== CYTB5-E – Cytochrome b5 isoform E, Arabidopsis thaliana ==

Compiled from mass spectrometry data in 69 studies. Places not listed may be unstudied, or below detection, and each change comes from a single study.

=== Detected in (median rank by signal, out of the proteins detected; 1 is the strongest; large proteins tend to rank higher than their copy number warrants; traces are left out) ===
- cell suspension culture  #170 of 4800 (1 study)
- mature pollen  #210 of 3700 (1 study)
- cultured cells  #230 of 3500 (3 studies, 94 to 750)
- seed  #390 of 4400 (2 studies, 320 to 450)
- embryo  #260 of 1900 (1 study)
- root  #460 of 4800 (7 studies, 64 to 3200)
- dry seed  #500 of 2800 (1 study)
- seedling  #750 of 4000 (19 studies, middle half 630 to 1300)
- whole plant  #820 of 4600 (5 studies, 230 to 900)
- rosette  #800 of 3800 (3 studies, 530 to 3300)
- leaf  #670 of 2300 (12 studies, middle half 550 to 1000)
- leaf epidermis (Arabidopsis thaliana with Fusarium graminearum)  #840 of 3600 (1 study)
- shoot  #920 of 4100 (6 studies, 280 to 4200)
- leaf epidermis  #900 of 3700 (1 study)

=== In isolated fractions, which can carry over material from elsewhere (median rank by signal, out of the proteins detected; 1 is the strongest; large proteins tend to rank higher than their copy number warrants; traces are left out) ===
- root, plasma membrane  #210 of 4800 (1 study)
- seedling-fungus co-culture, culture medium (Arabidopsis thaliana with Trichoderma harzianum)  #80 of 560 (1 study)
- hypocotyl, membranes  #110 of 910 (1 study)
- leaf apoplast, apoplastic fluid (Arabidopsis thaliana with Albugo candida)  #300 of 2000 (1 study)
- seed, polysomes  #540 of 5300 (1 study)
- pollen, mitochondria  #230 of 880 (1 study)
- inflorescence, nuclei-enriched extract  #500 of 3200 (1 study)
- leaf, membranes  #430 of 2000 (2 studies, 200 to 650)
- leaf apoplast, apoplastic fluid (Arabidopsis thaliana with Albugo laibachii)  #420 of 2000 (1 study)
- seed, monosomes  #790 of 6300 (1 study)
- leaf, thylakoid membranes  #460 of 2000 (1 study)
- shoot, thylakoids  #530 of 2600 (1 study)
- cell suspension culture, soluble fraction  #880 of 6000 (1 study)

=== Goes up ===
- rosette leaves of hydroponically grown Arabidopsis thaliana Col-0 plants; simultaneous copper and iron deficiency vs control: 1.5× (n=4)
- apoplastic fluid from leaves of Arabidopsis thaliana; Albugo candida Nc2 infection (10 days) vs uninfected: 3.1× (n=3)

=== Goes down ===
- roots of Arabidopsis thaliana seedlings; G. diazotrophicus PAL5 volatiles (21 days) vs no volatiles: 1.7× (n=3)
- seeds of Arabidopsis thaliana accession Cvi-0; imbibed (48 h) vs after-ripened seeds, monosomal fraction: 2.3× (n=3)
- whole seedlings of Arabidopsis thaliana Col-0 grown 3 days in the dark; 72 h white light vs 0 h (etiolated): 1.6× (n=3)
- whole seedlings of Arabidopsis thaliana Col-0 grown 3 days in the dark; 96 h white light vs 0 h (etiolated): 1.7× (n=3)

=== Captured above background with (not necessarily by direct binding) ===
- streptavidin pull-downs from roots of Arabidopsis thaliana seedlings fed biotin; CASP1-TurboID vs plasma membrane TurboID (SYP122): 5.1× (n=3)

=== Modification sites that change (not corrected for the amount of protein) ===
- K6 ubiquitination (K-ε-GG) (Q42342): 10-day-old Arabidopsis thaliana seedlings; dexamethasone (10 µM, 6 h, VND7 induction) vs mock, in VND7-VP16-GR line: quantified only in VND7 DEX (n=4)